**Dppa3, Developmental pluripotency-associated protein 3, Mus musculus**

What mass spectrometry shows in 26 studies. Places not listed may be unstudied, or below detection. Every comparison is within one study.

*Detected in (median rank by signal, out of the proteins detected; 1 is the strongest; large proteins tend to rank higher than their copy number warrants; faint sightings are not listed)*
  MII oocytes; rank 370 of 5200 (3 studies, 310 to 730)
  late 1-cell embryo; rank 470 of 5200 (2 studies, 460 to 470)
  oocytes; rank 310 of 2000 (7 studies, 220 to 510)
  late 2-cell embryo; rank 550 of 5200 (2 studies)
  metaphase II oocytes; rank 370 of 1600 (1 study)
  mini-oocytes; rank 960 of 6000 (1 study)
  1-cell embryo; rank 560 of 2000 (2 studies, 410 to 700)
  4-cell embryo; rank 560 of 2000 (3 studies, 490 to 880)
  morula; rank 520 of 1600 (3 studies, 480 to 740)
  full-grown oocytes; rank 750 of 3200 (2 studies, 350 to 1200)
  8-cell embryo; rank 660 of 2400 (3 studies, 470 to 690)
  germinal vesicle oocytes; rank 930 of 3800 (2 studies, 350 to 1500)
  blastocyst; rank 760 of 2000 (3 studies, 510 to 860)
  2-cell embryo; rank 910 of 1800 (2 studies, 630 to 1200)
  embryonic stem cells; rank 2600 of 4700 (4 studies, 1400 to 5700)
  ovary; rank 3700 of 7900 (1 study)

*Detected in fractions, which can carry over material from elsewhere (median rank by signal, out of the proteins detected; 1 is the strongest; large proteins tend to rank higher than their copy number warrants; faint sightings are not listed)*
  stem cells, chromatin; rank 840 of 4300 (1 study)

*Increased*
  MG132 (9 h) vs untreated (9 h), in cultured early preimplantation embryos of mice: 2.4× (n=2)
  epiblast-like stem cells (72 h) vs 2iL ground state, in mouse E14Tg2a embryonic stem cells: 2.8× (n=3)
  2iL to serum/LIF for 7 days vs 2iL, in mouse E14Tg2a embryonic stem cells: 1.8× (n=3)
  XO vs XX wild type, in female 1.8 XX mouse embryonic stem cells: 2.2× (n=6)
  Padi6 homozygous knockout vs Padi6 heterozygous, in germinal vesicle oocytes of Padi6 mutant mice: 1.7× (n=3)
  postnatal day 5 vs day 2, in oocytes isolated from mouse ovaries: 2.4× (n=6)

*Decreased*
  serum/LIF steady state vs 2iL ground state, in mouse E14Tg2a embryonic stem cells: quantified only in 2iL ground state (n=3)
  2iL to serum/LIF for 1 day vs 2iL, in mouse E14Tg2a embryonic stem cells: quantified only in 2iL ground state (n=3)
  CHIR99021 only (PD0325901 withdrawn) for 1 day vs 2iL, in mouse E14Tg2a embryonic stem cells: 2.1× (n=3)
  48 h vs 0 h, in mouse embryonic stem cell-derived gastruloids: 2× (n=3)
  late 1-cell embryos vs MII oocytes, in late 1-cell embryos of B6D2F1 mice vs metaphase II oocytes of B6D2F1 mice: 1.6× (n=2)

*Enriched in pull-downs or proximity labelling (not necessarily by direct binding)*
  DPPA3-FLAG anti-FLAG pull-down vs control IgG, in anti-FLAG pull-downs from formaldehyde-crosslinked doxycycline-inducible Dppa3-FLAG mouse embryonic stem cells: 670× (n=3)
  Uhrf1-FLAG pull-down vs untagged control, in anti-FLAG pull-downs from DKO_0 mouse embryonic stem cells lacking Dnmt3a/3b after Dnmt1 knockdown reversal: quantified only in Uhrf1-FLAG (n=3)

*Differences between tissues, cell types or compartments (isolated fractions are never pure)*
  BFP-positive vs reporter-negative cells, in FACS-sorted cells from mouse embryonic stem cell-derived gastruloids: quantified only in BFP-positive (n=3)

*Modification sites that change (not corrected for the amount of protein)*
  T16 phosphorylation (UID61893): 0.1 Gy X-rays vs unirradiated, 0.5 h after irradiation, in mouse IB10 embryonic stem cells: 1.9× higher (n=6)